== Clostridioides difficile fabD (Malonyl CoA-acyl carrier protein transacylase) ==

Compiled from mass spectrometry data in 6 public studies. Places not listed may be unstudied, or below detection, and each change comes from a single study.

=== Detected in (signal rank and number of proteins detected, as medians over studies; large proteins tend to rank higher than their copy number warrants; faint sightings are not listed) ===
cultured cells  no. 230 of 1600 (3 studies, 160 to 300)
cultured cells (Clostridioides difficile with Agathobacter rectalis)  no. 390 of 1700 (1 study)
spores  no. 370 of 1100 (1 study)

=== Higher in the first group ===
spores vs vegetative cells [spores of Clostridioides difficile 630 vs vegetative cells of Clostridioides difficile 630 grown in culture]: 2.1× (n=3)

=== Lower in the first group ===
co-culture with Bifidobacterium longum (separated by transwell membrane, 10 h) vs monoculture [Clostridioides difficile ATCC 9689 cells grown in RCM medium in a transwell bottom chamber]: 1.5× (n=4)